Title: Bacillus subtilis Uncharacterized protein YddM (yddM)

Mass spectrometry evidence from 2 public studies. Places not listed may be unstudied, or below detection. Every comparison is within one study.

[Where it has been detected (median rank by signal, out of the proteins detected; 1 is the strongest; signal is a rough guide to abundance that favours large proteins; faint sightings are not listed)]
• pellicle biofilm; rank 1500 of 2500 (1 study)
• cultured cells; rank 1400 of 2200 (1 study)

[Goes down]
• 20 h vs 8 h of biofilm growth [pellicle biofilm of Bacillus subtilis NCIB 3610]: 1.8x (n=3)
• 32 h vs 8 h of biofilm growth [pellicle biofilm of Bacillus subtilis NCIB 3610]: 2.1x (n=3)